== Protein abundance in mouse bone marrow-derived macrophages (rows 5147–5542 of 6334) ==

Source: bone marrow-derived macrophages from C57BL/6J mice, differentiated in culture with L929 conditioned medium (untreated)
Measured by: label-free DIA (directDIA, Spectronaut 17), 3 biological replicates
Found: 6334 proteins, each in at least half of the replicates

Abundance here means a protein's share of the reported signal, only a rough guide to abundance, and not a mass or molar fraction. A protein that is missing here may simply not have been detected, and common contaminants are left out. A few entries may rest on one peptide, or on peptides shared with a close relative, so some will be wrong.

Ankrd46 (Ankyrin repeat domain-containing protein 46): 10 ppm; Fah (Fumarylacetoacetase): 10 ppm, seen in 2 of 3; Mapk7 (Mitogen-activated protein kinase 7): 10 ppm; Map4k2 (Mitogen-activated protein kinase kinase kinase kinase 2): 10 ppm; Rad18 (E3 ubiquitin-protein ligase RAD18): 10 ppm; Fut11 (GDP-fucose protein O-fucosyltransferase 4): 10 ppm; B3gnt8 (UDP-GlcNAc:betaGal beta-1,3-N-acetylglucosaminyltransferase 8): 10 ppm; Mrpl30 (Large ribosomal subunit protein uL30m): 10 ppm; Zfand2a (AN1-type zinc finger protein 2A): 10 ppm; Glmn (Glomulin): 10 ppm; Nfyb (Nuclear transcription factor Y subunit beta): 10 ppm; Sp3 (Transcription factor Sp3): 10 ppm; Prkrip1 (PRKR-interacting protein 1): 10 ppm; Smg6 (Telomerase-binding protein EST1A): 10 ppm; Haus1 (HAUS augmin-like complex subunit 1): 10 ppm; Ndufv3 (NADH dehydrogenase [ubiquinone] flavoprotein 3, mitochondrial): 10 ppm; Abi3 (ABI gene family member 3): 10 ppm; Dnaaf5 (Dynein axonemal assembly factor 5): 10 ppm; Sap130 (Histone deacetylase complex subunit SAP130): 10 ppm; Etv6 (Transcription factor ETV6): 10 ppm; Leprotl1 (Leptin receptor overlapping transcript-like 1): 10 ppm; Vezt (Vezatin): 10 ppm; Msrb2 (Methionine-R-sulfoxide reductase B2, mitochondrial): 10 ppm; Pmm1 (Phosphomannomutase 1): 10 ppm; Edem3 (ER degradation-enhancing alpha-mannosidase-like protein 3): 10 ppm.
Cdk19 (Cyclin-dependent kinase 19): 10 ppm; Antkmt (Adenine nucleotide translocase lysine N-methyltransferase): 10 ppm; Jund (Transcription factor JunD): 10 ppm; Parp2 (Poly [ADP-ribose] polymerase 2): 10 ppm; Rpp25l (Ribonuclease P protein subunit p25-like protein): 10 ppm, seen in 2 of 3; Myl1/Myl3 (Myosin light chain 1/3, skeletal muscle isoform): 10 ppm; Ncoa7 (Nuclear receptor coactivator 7): 10 ppm; Nadk2 (NAD kinase 2, mitochondrial): 10 ppm; Sirt1 (NAD-dependent protein deacetylase sirtuin-1): 10 ppm; Slc66a2 (Solute carrier family 66 member 2): 10 ppm; Smarcal1 (SWI/SNF-related matrix-associated actin-dependent regulator of chromatin subfamily A-like protein 1): 10 ppm; Acad10 (Acyl-CoA dehydrogenase family member 10): 10 ppm; Kct2 (Keratinocyte-associated transmembrane protein 2): 10 ppm, seen in 2 of 3; Ctnna2 (Catenin alpha-2): 10 ppm, seen in 2 of 3; Tapt1 (Transmembrane anterior posterior transformation protein 1): 10 ppm; IntS13 (Integrator complex subunit 13): 10 ppm; Kif13a (Kinesin-like protein KIF13A): 10 ppm; Znrd2 (Protein ZNRD2): 10 ppm; Atf3 (Cyclic AMP-dependent transcription factor ATF-3): 10 ppm; Rcbtb2 (RCC1 and BTB domain-containing protein 2): 10 ppm; Dnajc25 (DnaJ homolog subfamily C member 25): 10 ppm; Dpm3 (Dolichol-phosphate mannosyltransferase subunit 3): 10 ppm; Terf2 (Telomeric repeat-binding factor 2): 10 ppm; Ep400 (E1A-binding protein p400): 10 ppm; Rab11fip1 (Rab11 family-interacting protein 1): 9.9 ppm.
Slc9a1 (Sodium/hydrogen exchanger 1): 9.9 ppm; Asf1a (Histone chaperone ASF1A): 9.9 ppm; L1cam (Neural cell adhesion molecule L1): 9.9 ppm; Pou2f1 (POU domain, class 2, transcription factor 1): 9.9 ppm; Nme4 (Nucleoside diphosphate kinase, mitochondrial): 9.9 ppm; Arl6 (ADP-ribosylation factor-like protein 6): 9.9 ppm; Bola3 (BolA-like protein 3): 9.9 ppm; Reps2 (RalBP1-associated Eps domain-containing protein 2): 9.9 ppm, seen in 2 of 3; Cask (Peripheral plasma membrane protein CASK): 9.9 ppm; Fmnl3 (Formin-like protein 3): 9.9 ppm; Cyp2s1 (Cytochrome P450 2S1): 9.9 ppm; Cemip2 (Cell surface hyaluronidase): 9.9 ppm; Dnajc24 (DnaJ homolog subfamily C member 24): 9.9 ppm; St3gal1 (CMP-N-acetylneuraminate-beta-galactosamide-alpha-2,3-sialyltransferase 1): 9.8 ppm; Tnfrsf11a (Tumor necrosis factor receptor superfamily member 11A): 9.8 ppm; Xylb (Xylulose kinase): 9.8 ppm; Retsat (All-trans-retinol 13,14-reductase): 9.8 ppm; Wac (WW domain-containing adapter protein with coiled-coil): 9.8 ppm; Dolpp1 (Dolichyldiphosphatase 1): 9.8 ppm; Pnpla6 (Patatin-like phospholipase domain-containing protein 6): 9.8 ppm; Angptl2 (Angiopoietin-related protein 2): 9.8 ppm; Ints12 (Integrator complex subunit 12): 9.8 ppm; Nkap (NF-kappa-B-activating protein): 9.8 ppm; Ankh (Mineralization regulator ANKH): 9.8 ppm; Pign (GPI ethanolamine phosphate transferase 1): 9.8 ppm.
Rnase4 (Ribonuclease 4): 9.7 ppm; Plekhb2 (Pleckstrin homology domain-containing family B member 2): 9.7 ppm; Med14 (Mediator of RNA polymerase II transcription subunit 14): 9.7 ppm; Camlg (Guided entry of tail-anchored proteins factor CAMLG): 9.7 ppm; P2ry6 (P2Y purinoceptor 6): 9.7 ppm; Ehmt2 (Histone-lysine N-methyltransferase EHMT2): 9.7 ppm; Khnyn (Protein KHNYN): 9.7 ppm; Ankrd49 (Ankyrin repeat domain-containing protein 49): 9.7 ppm; Zc3h13 (Zinc finger CCCH domain-containing protein 13): 9.7 ppm; Natd1 (Protein NATD1): 9.7 ppm, seen in 2 of 3; Nsun7 (Putative methyltransferase NSUN7): 9.7 ppm, seen in 2 of 3; Selenom (Selenoprotein M): 9.7 ppm; Traf7 (E3 ubiquitin-protein ligase TRAF7): 9.7 ppm; Myo1b (Unconventional myosin-Ib): 9.7 ppm; Gstm2 (Glutathione S-transferase Mu 2): 9.7 ppm; Dpagt1 (UDP-N-acetylglucosamine--dolichyl-phosphate N-acetylglucosaminephosphotransferase): 9.7 ppm; Cdca2 (Cell division cycle-associated protein 2): 9.7 ppm; Zswim8 (Zinc finger SWIM domain-containing protein 8): 9.7 ppm; Pcolce (Procollagen C-endopeptidase enhancer 1): 9.7 ppm; Arfip2 (Arfaptin-2): 9.7 ppm; Fcgrt (IgG receptor FcRn large subunit p51): 9.7 ppm; Lrsam1 (E3 ubiquitin-protein ligase LRSAM1): 9.7 ppm; Selenok (Selenoprotein K): 9.6 ppm; Rassf5 (Ras association domain-containing protein 5): 9.6 ppm; Med18 (Mediator of RNA polymerase II transcription subunit 18): 9.6 ppm.
Cwc25 (Pre-mRNA-splicing factor CWC25 homolog): 9.6 ppm; Haus3 (HAUS augmin-like complex subunit 3): 9.6 ppm; Rsad2 (S-adenosylmethionine-dependent nucleotide dehydratase RSAD2): 9.6 ppm, seen in 2 of 3; Cct6b (T-complex protein 1 subunit zeta-2): 9.6 ppm, seen in 2 of 3; Lyrm4 (LYR motif-containing protein 4): 9.6 ppm; Aven (Cell death regulator Aven): 9.6 ppm; Lrrc8d (Volume-regulated anion channel subunit LRRC8D): 9.5 ppm; B3glct (Beta-1,3-glucosyltransferase): 9.5 ppm; Slc25a45 (Solute carrier family 25 member 45): 9.5 ppm; Ophn1 (Oligophrenin-1): 9.5 ppm; Axdnd1 (Axonemal dynein light chain domain-containing protein 1): 9.5 ppm, seen in 2 of 3; Znf385a (Zinc finger protein 385A): 9.5 ppm; Bfar (Bifunctional apoptosis regulator): 9.5 ppm; Abhd4 ((Lyso)-N-acylphosphatidylethanolamine lipase): 9.5 ppm; Rrp8 (Ribosomal RNA-processing protein 8): 9.5 ppm; Ninj1 (Ninjurin-1): 9.5 ppm; Rreb1 (Ras-responsive element-binding protein 1): 9.5 ppm; Grk6 (G protein-coupled receptor kinase 6): 9.5 ppm; Eaf1 (ELL-associated factor 1): 9.5 ppm; Gemin2 (Gem-associated protein 2): 9.5 ppm; Paxip1 (PAX-interacting protein 1): 9.4 ppm; Traf3ip3 (TRAF3-interacting JNK-activating modulator): 9.4 ppm; Smyd3 (Histone-lysine N-methyltransferase SMYD3): 9.4 ppm; Mast3 (Microtubule-associated serine/threonine-protein kinase 3): 9.4 ppm; Nab1 (NGFI-A-binding protein 1): 9.4 ppm.
Enpp1 (Ectonucleotide pyrophosphatase/phosphodiesterase family member 1): 9.4 ppm; Rsrc1 (Serine/Arginine-related protein 53): 9.4 ppm; Rbm43 (RNA-binding protein 43): 9.4 ppm; Uxt (Protein UXT): 9.4 ppm, seen in 2 of 3; Cit (Citron Rho-interacting kinase): 9.4 ppm; Igsf6 (Immunoglobulin superfamily member 6): 9.4 ppm; Slc9a7 (Sodium/hydrogen exchanger 7): 9.4 ppm; Rbmx2 (RNA-binding motif protein, X-linked 2): 9.4 ppm; Ilrun (Protein ILRUN): 9.4 ppm; Gigyf1 (GRB10-interacting GYF protein 1): 9.4 ppm; Ap4m1 (AP-4 complex subunit mu-1): 9.4 ppm; Tdrd3 (Tudor domain-containing protein 3): 9.4 ppm; Utp23 (rRNA-processing protein UTP23 homolog): 9.4 ppm; Lias (Lipoyl synthase, mitochondrial): 9.4 ppm, seen in 2 of 3; Phka2 (Phosphorylase b kinase regulatory subunit alpha, liver isoform): 9.4 ppm; Saysd1 (SAYSvFN domain-containing protein 1): 9.3 ppm; Dennd5a (DENN domain-containing protein 5A): 9.3 ppm; Qsox1 (Sulfhydryl oxidase 1): 9.3 ppm, seen in 2 of 3; Brd7 (Bromodomain-containing protein 7): 9.3 ppm; Il2rg (Cytokine receptor common subunit gamma): 9.3 ppm; Gab2 (GRB2-associated-binding protein 2): 9.3 ppm; Mrps33 (Small ribosomal subunit protein mS33): 9.3 ppm; Nudt16 (U8 snoRNA-decapping enzyme): 9.3 ppm; Mis12 (Protein MIS12 homolog): 9.2 ppm; Mtmr14 (Phosphatidylinositol-3,5-bisphosphate 3-phosphatase MTMR14): 9.2 ppm.
Nktr (NK-tumor recognition protein): 9.2 ppm; Ddx52 (Probable ATP-dependent RNA helicase DDX52): 9.2 ppm; Acsf2 (Medium-chain acyl-CoA ligase ACSF2, mitochondrial): 9.2 ppm; Rtn4ip1 (NAD(P)H oxidoreductase RTN4IP1, mitochondrial): 9.2 ppm; Micall1 (MICAL-like protein 1): 9.2 ppm; Zfp36l2 (mRNA decay activator protein ZFP36L2): 9.2 ppm; Sp1 (Transcription factor Sp1): 9.1 ppm; Gemin6 (Gem-associated protein 6): 9.1 ppm; Isg20 (Interferon-stimulated gene 20 kDa protein): 9.1 ppm; Slc26a11 (Sodium-independent sulfate anion transporter): 9.1 ppm; Gatb (Glutamyl-tRNA(Gln) amidotransferase subunit B, mitochondrial): 9.1 ppm; Macir (Macrophage immunometabolism regulator): 9.1 ppm; Dennd1c (DENN domain-containing protein 1C): 9.1 ppm; Map2k5 (Dual specificity mitogen-activated protein kinase kinase 5): 9.1 ppm; Hint3 (Adenosine 5'-monophosphoramidase HINT3): 9.1 ppm; Slu7 (Pre-mRNA-splicing factor SLU7): 9 ppm; Ctu1 (Cytoplasmic tRNA 2-thiolation protein 1): 9 ppm; Ercc3 (General transcription and DNA repair factor IIH helicase/translocase subunit XPB): 9 ppm; Dhx57 (Putative ATP-dependent RNA helicase DHX57): 9 ppm; Dhx8 (ATP-dependent RNA helicase DHX8): 9 ppm; Gpr107 (Protein GPR107): 9 ppm; Gan (Gigaxonin): 9 ppm; Med27 (Mediator of RNA polymerase II transcription subunit 27): 9 ppm; Cactin (Splicing factor Cactin): 9 ppm; Fbxo28 (F-box only protein 28): 9 ppm.
Telo2 (Telomere length regulation protein TEL2 homolog): 9 ppm; Q80WR5 (UPF0688 protein C1orf174 homolog): 9 ppm; Rrad (GTP-binding protein RAD): 9 ppm; Csgalnact2 (Chondroitin sulfate N-acetylgalactosaminyltransferase 2): 9 ppm; Phf8 (Histone lysine demethylase PHF8): 9 ppm, seen in 2 of 3; Cdc26 (Anaphase-promoting complex subunit CDC26): 9 ppm; COA4 (Cytochrome c oxidase assembly factor 4 homolog, mitochondrial): 9 ppm; Ss18 (Protein SSXT): 9 ppm; Fahd2a (Oxaloacetate tautomerase Fahd2a, mitochondrial): 9 ppm; Thap11 (THAP domain-containing protein 11): 8.9 ppm; Parg (Poly(ADP-ribose) glycohydrolase): 8.9 ppm; Ndufaf7 (Protein arginine methyltransferase NDUFAF7, mitochondrial): 8.9 ppm; Ggcx (Vitamin K-dependent gamma-carboxylase): 8.9 ppm; Rnf14 (E3 ubiquitin-protein ligase RNF14): 8.9 ppm; Tpra1 (Transmembrane protein adipocyte-associated 1): 8.9 ppm, seen in 2 of 3; Mrps12 (Small ribosomal subunit protein uS12m): 8.9 ppm; Tbp (TATA-box-binding protein): 8.9 ppm; Smpd2 (Sphingomyelin phosphodiesterase 2): 8.9 ppm; Slc25a40 (Mitochondrial glutathione transporter SLC25A40): 8.9 ppm; Mlycd (Malonyl-CoA decarboxylase, mitochondrial): 8.9 ppm; Chchd1 (Small ribosomal subunit protein mS37): 8.9 ppm; Hemk2 (Methyltransferase HEMK2): 8.8 ppm; Q80X32 (UPF0461 protein C5orf24 homolog): 8.8 ppm; Rsrc2 (Arginine/serine-rich coiled-coil protein 2): 8.8 ppm; Prrc2b (Protein PRRC2B): 8.8 ppm.
Uros (Uroporphyrinogen-III synthase): 8.8 ppm; Fkbpl (FK506-binding protein-like): 8.8 ppm; Cdkal1 (Threonylcarbamoyladenosine tRNA methylthiotransferase): 8.8 ppm; B3galt6 (Beta-1,3-galactosyltransferase 6): 8.8 ppm; Trit1 (tRNA dimethylallyltransferase): 8.8 ppm; Sdc3 (Syndecan-3): 8.8 ppm; Rab24 (Ras-related protein Rab-24): 8.8 ppm; Col4a1 (Collagen alpha-1(IV) chain): 8.8 ppm; Arhgap21 (Rho GTPase-activating protein 21): 8.8 ppm; Atp2b2 (Plasma membrane calcium-transporting ATPase 2): 8.8 ppm; Plekhm2 (Pleckstrin homology domain-containing family M member 2): 8.8 ppm; Csnk1g3 (Casein kinase I isoform gamma-3): 8.7 ppm; Cdyl (Chromodomain Y-like protein): 8.7 ppm; Nfrkb (Nuclear factor related to kappa-B-binding protein): 8.7 ppm; Cdkn2c (Cyclin-dependent kinase 4 inhibitor C): 8.7 ppm; Postn (Periostin): 8.7 ppm; Snx10 (Sorting nexin-10): 8.7 ppm; Hook2 (Protein Hook homolog 2): 8.7 ppm; Cep250 (Centrosome-associated protein CEP250): 8.7 ppm; Emilin2 (EMILIN-2): 8.7 ppm; Ppif (Peptidyl-prolyl cis-trans isomerase F, mitochondrial): 8.7 ppm, seen in 2 of 3; Sec22a (Vesicle-trafficking protein SEC22a): 8.7 ppm; Slc4a10 (Sodium-driven chloride bicarbonate exchanger): 8.6 ppm; Tma16 (Translation machinery-associated protein 16): 8.6 ppm; Tmem179b (Transmembrane protein 179B): 8.6 ppm.
Ndufaf1 (Complex I intermediate-associated protein 30, mitochondrial): 8.6 ppm, seen in 2 of 3; Emilin1 (EMILIN-1): 8.6 ppm; Mcoln1 (Mucolipin-1): 8.6 ppm; Taf12 (Transcription initiation factor TFIID subunit 12): 8.6 ppm; Gstz1 (Maleylacetoacetate isomerase): 8.6 ppm; Afg1l (AFG1-like ATPase): 8.6 ppm; Znf143 (Zinc finger protein 143): 8.6 ppm; Micos10 (MICOS complex subunit Mic10): 8.6 ppm; Optn (Optineurin): 8.6 ppm; Abl1 (Tyrosine-protein kinase ABL1): 8.6 ppm; Nol10 (Nucleolar protein 10): 8.5 ppm; Egln1 (Egl nine homolog 1): 8.5 ppm; Ggct (Gamma-glutamylcyclotransferase): 8.5 ppm; Stk11ip (Serine/threonine-protein kinase 11-interacting protein): 8.5 ppm; Dda1 (DET1- and DDB1-associated protein 1): 8.5 ppm; Tm7sf2 (Delta(14)-sterol reductase TM7SF2): 8.5 ppm, seen in 2 of 3; Sirt5 (NAD-dependent protein deacylase sirtuin-5, mitochondrial): 8.5 ppm, seen in 2 of 3; Bcl2 (Apoptosis regulator Bcl-2): 8.5 ppm; Tgfbr1 (TGF-beta receptor type-1): 8.5 ppm; Arl6ip6 (ADP-ribosylation factor-like protein 6-interacting protein 6): 8.5 ppm, seen in 2 of 3; Rnf115 (E3 ubiquitin-protein ligase RNF115): 8.5 ppm; Mib1 (E3 ubiquitin-protein ligase MIB1): 8.5 ppm; Gtpbp3 (5-taurinomethyluridine-[tRNA] synthase subunit GTPB3, mitochondrial): 8.5 ppm; Ap4e1 (AP-4 complex subunit epsilon-1): 8.5 ppm; Nol12 (Nucleolar protein 12): 8.5 ppm.
Rgs3 (Regulator of G-protein signaling 3): 8.5 ppm; Samd4b (Protein Smaug homolog 2): 8.5 ppm; Strada (STE20-related kinase adapter protein alpha): 8.5 ppm; Med8 (Mediator of RNA polymerase II transcription subunit 8): 8.4 ppm; Polr1g (DNA-directed RNA polymerase I subunit RPA34): 8.4 ppm, seen in 2 of 3; Fbxo38 (F-box only protein 38): 8.4 ppm; Yju2 (Splicing factor YJU2): 8.4 ppm; Dennd6a (Protein DENND6A): 8.4 ppm; Tbc1d25 (TBC1 domain family member 25): 8.4 ppm; Lrmda (Leucine-rich melanocyte differentiation-associated protein): 8.4 ppm; Bach1 (Transcription regulator protein BACH1): 8.4 ppm; Anapc5 (Anaphase-promoting complex subunit 5): 8.4 ppm; Nck2 (Cytoplasmic protein NCK2): 8.4 ppm; Mastl (Serine/threonine-protein kinase greatwall): 8.4 ppm; Trappc6a (Trafficking protein particle complex subunit 6A): 8.3 ppm; Chek1 (Serine/threonine-protein kinase Chk1): 8.3 ppm; Cd300lf (CMRF35-like molecule 1): 8.3 ppm, seen in 2 of 3; Arhgap6 (Rho GTPase-activating protein 6): 8.3 ppm; Plekhg3 (Pleckstrin homology domain-containing family G member 3): 8.3 ppm; Osbpl1a (Oxysterol-binding protein-related protein 1): 8.3 ppm; Ccnl1 (Cyclin-L1): 8.3 ppm; Dph2 (2-(3-amino-3-carboxypropyl)histidine synthase subunit 2): 8.3 ppm; Rnf135 (E3 ubiquitin-protein ligase RNF135): 8.3 ppm; Spin1 (Spindlin-1): 8.3 ppm; Abcd4 (Lysosomal cobalamin transporter ABCD4): 8.3 ppm.
Kdm1b (Lysine-specific histone demethylase 1B): 8.3 ppm; Sdhaf4 (Succinate dehydrogenase assembly factor 4, mitochondrial): 8.3 ppm; Diablo (Diablo IAP-binding mitochondrial protein): 8.3 ppm; Pnkd (Probable thioesterase PNKD): 8.3 ppm; Zfyve19 (Abscission/NoCut checkpoint regulator): 8.3 ppm; Mcat (Malonyl-CoA-acyl carrier protein transacylase, mitochondrial): 8.3 ppm; Wwox (WW domain-containing oxidoreductase): 8.2 ppm; Sbf2 (Myotubularin-related protein 13): 8.2 ppm; Mapk8 (Mitogen-activated protein kinase 8): 8.2 ppm; Mfsd6 (Major facilitator superfamily domain-containing protein 6): 8.2 ppm, seen in 2 of 3; Bud13 (BUD13 homolog): 8.2 ppm, seen in 2 of 3; Plekha1 (Pleckstrin homology domain-containing family A member 1): 8.2 ppm; Hmg20a (High mobility group protein 20A): 8.2 ppm; Trim65 (E3 ubiquitin-protein ligase TRIM65): 8.2 ppm; Mlst8 (Target of rapamycin complex subunit LST8): 8.2 ppm; Brat1 (Integrator complex assembly factor BRAT1): 8.2 ppm; Pex1 (Peroxisomal ATPase PEX1): 8.1 ppm; Ppfibp2 (Liprin-beta-2): 8.1 ppm; Znf598 (E3 ubiquitin-protein ligase ZNF598): 8.1 ppm; Pak4 (Serine/threonine-protein kinase PAK 4): 8.1 ppm; Dgkq (Diacylglycerol kinase theta): 8.1 ppm, seen in 2 of 3; Pop7 (Ribonuclease P protein subunit p20): 8.1 ppm; Nudt19 (Acyl-coenzyme A diphosphatase NUDT19): 8.1 ppm; Hyal1 (Hyaluronidase-1): 8.1 ppm, seen in 2 of 3; Rybp (RING1 and YY1-binding protein): 8.1 ppm.
Thoc7 (THO complex subunit 7 homolog): 8.1 ppm; Ankrd28 (Serine/threonine-protein phosphatase 6 regulatory ankyrin repeat subunit A): 8.1 ppm; Ccnh (Cyclin-H): 8.1 ppm, seen in 2 of 3; Pstpip2 (Proline-serine-threonine phosphatase-interacting protein 2): 8.1 ppm; Coq6 (Ubiquinone biosynthesis monooxygenase COQ6, mitochondrial): 8.1 ppm; Fbn1 (Fibrillin-1): 8 ppm; F8a1 (40-kDa huntingtin-associated protein): 8 ppm; Mon1b (Vacuolar fusion protein MON1 homolog B): 8 ppm; Sik3 (Serine/threonine-protein kinase SIK3): 8 ppm; Bscl2 (Seipin): 8 ppm; Ube3b (Ubiquitin-protein ligase E3B): 8 ppm; Mettl21A (Protein N-lysine methyltransferase METTL21A): 8 ppm; Gpatch1 (G patch domain-containing protein 1): 8 ppm; Txndc15 (Thioredoxin domain-containing protein 15): 8 ppm; Slc39a6 (Zinc transporter ZIP6): 8 ppm; Dis3l (DIS3-like exonuclease 1): 8 ppm; Nrros (Transforming growth factor beta activator LRRC33): 8 ppm; Usp38 (Ubiquitin carboxyl-terminal hydrolase 38): 8 ppm; Ints5 (Integrator complex subunit 5): 7.9 ppm; Ubac1 (Ubiquitin-associated domain-containing protein 1): 7.9 ppm; Adipor1 (Adiponectin receptor protein 1): 7.9 ppm; Irf2bp1 (Interferon regulatory factor 2-binding protein 1): 7.9 ppm; Sfxn2 (Sideroflexin-2): 7.9 ppm; Polr3b (DNA-directed RNA polymerase III subunit RPC2): 7.9 ppm; Mettl13 (eEF1A lysine and N-terminal methyltransferase): 7.9 ppm.
Syn1 (Synapsin-1): 7.9 ppm; Rpf1 (Ribosome production factor 1): 7.9 ppm; Tsc1 (Hamartin): 7.8 ppm; Otud7b (OTU domain-containing protein 7B): 7.8 ppm; Cep43 (Centrosomal protein 43): 7.8 ppm; Polr3h (DNA-directed RNA polymerase III subunit RPC8): 7.8 ppm; Nfatc2ip (NFATC2-interacting protein): 7.8 ppm; Slc41a3 (Solute carrier family 41 member 3): 7.8 ppm; Tubgcp6 (Gamma-tubulin complex component 6): 7.8 ppm; Acbd6 (Acyl-CoA-binding domain-containing protein 6): 7.8 ppm; Tmub1 (Transmembrane and ubiquitin-like domain-containing protein 1): 7.8 ppm, seen in 2 of 3; Arid2 (AT-rich interactive domain-containing protein 2): 7.8 ppm; Med11 (Mediator of RNA polymerase II transcription subunit 11): 7.8 ppm; Mocs1 (Molybdenum cofactor biosynthesis protein 1): 7.8 ppm; Slc7a6os (Probable RNA polymerase II nuclear localization protein SLC7A6OS): 7.8 ppm, seen in 2 of 3; Kdm2b (Lysine-specific demethylase 2B): 7.8 ppm; Col4a2 (Collagen alpha-2(IV) chain): 7.8 ppm, seen in 2 of 3; Top3b (DNA topoisomerase 3-beta-1): 7.7 ppm, seen in 2 of 3; Sdad1 (Protein SDA1 homolog): 7.7 ppm; Rab2b (Ras-related protein Rab-2B): 7.7 ppm; Ncaph2 (Condensin-2 complex subunit H2): 7.7 ppm; Bcs1l (Mitochondrial chaperone BCS1): 7.7 ppm; Ap3m2 (AP-3 complex subunit mu-2): 7.7 ppm; Klhl25 (Kelch-like protein 25): 7.7 ppm; Naprt (Nicotinate phosphoribosyltransferase): 7.7 ppm.
Ppp2r5b (Serine/threonine-protein phosphatase 2A 56 kDa regulatory subunit beta isoform): 7.7 ppm; Fbxo21 (F-box only protein 21): 7.7 ppm; Tmem219 (Insulin-like growth factor-binding protein 3 receptor): 7.6 ppm; Fkrp (Ribitol 5-phosphate transferase FKRP): 7.6 ppm; Dph6 (Diphthine--ammonia ligase): 7.6 ppm, seen in 2 of 3; Clcn3 (H(+)/Cl(-) exchange transporter 3): 7.6 ppm; Prkd3 (Serine/threonine-protein kinase D3): 7.6 ppm; Dapk3 (Death-associated protein kinase 3): 7.6 ppm; Pcnt (Pericentrin): 7.6 ppm; Dpcd (Protein DPCD): 7.6 ppm; Tut4 (Terminal uridylyltransferase 4): 7.6 ppm; Akap9 (A-kinase anchor protein 9): 7.6 ppm; Dmd (Dystrophin): 7.6 ppm, seen in 2 of 3; Fut8 (Alpha-(1,6)-fucosyltransferase): 7.6 ppm; Hdac5 (Histone deacetylase 5): 7.6 ppm; Ttc39c (Tetratricopeptide repeat protein 39C): 7.6 ppm, seen in 2 of 3; Naa80 (N-alpha-acetyltransferase 80): 7.6 ppm; Fundc1 (FUN14 domain-containing protein 1): 7.5 ppm; Ddx51 (ATP-dependent RNA helicase DDX51): 7.5 ppm; Znf592 (Zinc finger protein 592): 7.5 ppm; Ankrd52 (Serine/threonine-protein phosphatase 6 regulatory ankyrin repeat subunit C): 7.5 ppm; Prnp (Major prion protein): 7.5 ppm; Dcaf11 (DDB1- and CUL4-associated factor 11): 7.5 ppm; Whr1 (Winged helix repair factor 1): 7.5 ppm; Ankib1 (Ankyrin repeat and IBR domain-containing protein 1): 7.4 ppm.
Slc7a7 (Y+L amino acid transporter 1): 7.4 ppm, seen in 2 of 3; Crybg3 (Beta/gamma crystallin domain-containing protein 3): 7.4 ppm; Rgs1 (Regulator of G-protein signaling 1): 7.4 ppm; Prmt6 (Protein arginine N-methyltransferase 6): 7.4 ppm; Recql (ATP-dependent DNA helicase Q1): 7.4 ppm; Scoc (Short coiled-coil protein): 7.3 ppm, seen in 2 of 3; Ttc7b (Tetratricopeptide repeat protein 7B): 7.3 ppm; Cep131 (Centrosomal protein of 131 kDa): 7.3 ppm; Tle5 (TLE family member 5): 7.3 ppm; Alg14 (UDP-N-acetylglucosamine transferase subunit ALG14): 7.3 ppm; Eef2kmt (Protein-lysine N-methyltransferase EEF2KMT): 7.2 ppm; Ifrd1 (Interferon-related developmental regulator 1): 7.2 ppm; Akt3 (RAC-gamma serine/threonine-protein kinase): 7.2 ppm; Adcy9 (Adenylate cyclase type 9): 7.2 ppm; Rpusd4 (Pseudouridylate synthase RPUSD4, mitochondrial): 7.2 ppm, seen in 2 of 3; Satb2 (DNA-binding protein SATB2): 7.2 ppm, seen in 2 of 3; Pcm1 (Pericentriolar material 1 protein): 7.2 ppm; Gabpb2 (GA-binding protein subunit beta-2): 7.1 ppm; Mthfsd (Methenyltetrahydrofolate synthase domain-containing protein): 7.1 ppm, seen in 2 of 3; Actr5 (Actin-related protein 5): 7.1 ppm; Mmaa (Methylmalonic aciduria type A homolog, mitochondrial): 7.1 ppm.